== AKR1C1 (Aldo-keto reductase family 1 member C1) in Macaca fascicularis ==

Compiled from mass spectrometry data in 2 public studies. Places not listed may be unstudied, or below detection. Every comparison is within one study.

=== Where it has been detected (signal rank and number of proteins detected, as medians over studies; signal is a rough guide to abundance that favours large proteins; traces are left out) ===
cerebral cortex; #330 of 5300 (1 study)
spinal cord; #410 of 5200 (1 study)

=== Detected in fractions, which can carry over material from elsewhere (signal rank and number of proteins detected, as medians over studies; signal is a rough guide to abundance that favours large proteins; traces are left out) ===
cerebral cortex, synaptosomes; #320 of 7900 (1 study)